TPO1 Polyamine transporter 1 in Saccharomyces cerevisiae [Q07824]

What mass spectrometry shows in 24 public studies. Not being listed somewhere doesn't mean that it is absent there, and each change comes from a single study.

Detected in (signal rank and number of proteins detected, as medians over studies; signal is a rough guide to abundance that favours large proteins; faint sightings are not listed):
cultured cells: #1800 of 3800 (10 studies, middle half 1700 to 2100)

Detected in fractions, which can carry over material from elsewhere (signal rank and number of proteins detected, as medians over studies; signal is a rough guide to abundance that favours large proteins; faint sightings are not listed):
cultured cells, vacuolar membrane: #540 of 2600 (1 study)
cultured cells, mitochondria: #830 of 3500 (2 studies, 700 to 960)

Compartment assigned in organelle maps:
plasma membrane: yeast cells

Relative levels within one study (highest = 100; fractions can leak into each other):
fractions of cultured cells: ER membranes, Rtn1 immunoisolation 100, carbonate-washed membranes 64, crude membranes 27, whole 12
fractions of cultured cells: 3,000 g pellet 100, 1,000 g pellet 93, 6,000 g pellet 90, 12,000 g pellet 76, down to 24,000 g pellet 29

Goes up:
42 °C for 30 min vs 25 °C, control strain — Saccharomyces cerevisiae anchor-away strain cells — 2.3x (n=3)
oleate vs glucose as carbon source — whole cells of Saccharomyces cerevisiae strain BY4741 — 2x (n=4)
prior heat shock vs no heat shock, 1 h glucose starvation — haploid Saccharomyces cerevisiae cells grown in SCD medium — 1.6x (n=4)
prior heat shock vs no heat shock, 20 h glucose starvation — haploid Saccharomyces cerevisiae cells grown in SCD medium — 2x (n=4)
37 °C vs 23 °C in wild type — mitochondria isolated from Saccharomyces cerevisiae YPH499 cells — 2x (n=4)

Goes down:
tunicamycin (4 h) vs untreated — wild-type Saccharomyces cerevisiae cells grown in SCD medium — 3.4x (n=4)
tunicamycin (4 h) vs untreated, in rpn4 deletion cells — wild-type Saccharomyces cerevisiae cells grown in SCD medium — 1.9x (n=4)
Zeocin vs untreated, in wild-type cells — chromatin fraction of alpha-factor G1-arrested Saccharomyces cerevisiae cells — 2.2x (n=3)
42 °C for 60 min vs 25 °C, Hsf1-depleted Msn2/4-deleted cells — Saccharomyces cerevisiae cells — 2.5x (n=3)
37 °C for 60 min vs 25 °C, Hsf1-depleted Msn2/4-deleted cells — Saccharomyces cerevisiae cells — 1.8x (n=3)
Hsf1 depletion with Msn2/Msn4 deletion vs wild type, at 37 °C for 60 min — Saccharomyces cerevisiae cells — 1.6x (n=3)
atg13 pho81 double deletion vs wild type, both under nitrogen starvation — Saccharomyces cerevisiae W303-derived yeast cells — 1.7x (n=3)
desiccated and rehydrated soluble fraction vs total lysate — clarified lysate of Saccharomyces cerevisiae BY4742 cells from log-phase culture — 2x (n=3)
2 ug/ml tunicamycin (3 h) vs untreated — whole-cell homogenate of Saccharomyces cerevisiae (strain SSY122) cells grown in SCD medium — quantified only in untreated (n=3)

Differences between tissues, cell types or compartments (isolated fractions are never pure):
Elo3-isolated ER membranes vs whole cell lysate — Saccharomyces cerevisiae cells expressing Elo3 bait grown in SCD complete medium — 13x higher (n=3)
Rtn1-isolated ER membranes vs whole cell lysate — Saccharomyces cerevisiae cells expressing Rtn1 bait grown in SCD complete medium — 12x higher (n=3)

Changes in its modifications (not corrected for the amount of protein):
S5 phosphorylation (Q07824): nitrogen starvation vs exponential growth, wild type — Saccharomyces cerevisiae wild-type cells grown in synthetic dextrose complete medium — 1.7x lower (n=6)
S72 phosphorylation (Q07824): PKA inhibitor vs untreated, in exponential growth — Saccharomyces cerevisiae cells grown in SD medium — 2.5x higher (n=3)
S72 phosphorylation (Q07824): 8 days of starvation vs exponential growth, both untreated — Saccharomyces cerevisiae cells grown in SD medium — quantified only in exponential untreated (n=3)
S72 phosphorylation (Q07824): heat shock vs exponential growth, both untreated — Saccharomyces cerevisiae cells grown in SD medium — 2x lower (n=3)
S72 and/or S76 phosphorylation (Q07824): starvation vs exponential growth — Saccharomyces cerevisiae BY4741 cells — 12x lower (n=2)
S76 phosphorylation (Q07824): rim15 deletion vs wild type, both treated with rapamycin for 1 h — Saccharomyces cerevisiae cells grown in synthetic dextrose complete medium — 2.3x lower (n=3)
S76 phosphorylation (Q07824): PKA inhibitor vs untreated, in exponential growth — Saccharomyces cerevisiae cells grown in SD medium — 2.4x higher (n=3)
S76 phosphorylation (Q07824): 8 days of starvation vs exponential growth, both untreated — Saccharomyces cerevisiae cells grown in SD medium — quantified only in exponential untreated (n=3)
S76 phosphorylation (Q07824): heat shock vs exponential growth, both untreated — Saccharomyces cerevisiae cells grown in SD medium — 2x lower (n=3)
S76 phosphorylation (Q07824): nitrogen starvation vs exponential growth, wild type — Saccharomyces cerevisiae wild-type cells grown in synthetic dextrose complete medium — 1.5x lower (n=6)
S91 phosphorylation (Q07824): heat shock vs exponential growth, both untreated — Saccharomyces cerevisiae cells grown in SD medium — 2.9x higher (n=3)
T52 phosphorylation (Q07824): rapamycin for 1 h vs untreated, in npr1 deletion cells — Saccharomyces cerevisiae cells grown in synthetic dextrose complete medium — 1.8x higher (n=3)
T52 phosphorylation (Q07824): nitrogen starvation vs exponential growth, wild type — Saccharomyces cerevisiae wild-type cells grown in synthetic dextrose complete medium — 1.8x lower (n=6)
T54 phosphorylation (Q07824): nitrogen starvation vs exponential growth, wild type — Saccharomyces cerevisiae wild-type cells grown in synthetic dextrose complete medium — 3.7x lower (n=6)
T69 phosphorylation (Q07824): PKA inhibitor vs untreated, in exponential growth — Saccharomyces cerevisiae cells grown in SD medium — 2.9x higher (n=3)
T69 phosphorylation (Q07824): 8 days of starvation vs exponential growth, both untreated — Saccharomyces cerevisiae cells grown in SD medium — quantified only in exponential untreated (n=3)
T69 phosphorylation (Q07824): heat shock vs exponential growth, both untreated — Saccharomyces cerevisiae cells grown in SD medium — 2x lower (n=3)
T69 phosphorylation (Q07824): starvation vs exponential growth — Saccharomyces cerevisiae BY4741 cells — 21x lower (n=2)
T89 and/or S91 phosphorylation (Q07824): starvation vs exponential growth — Saccharomyces cerevisiae BY4741 cells — 17x lower (n=2)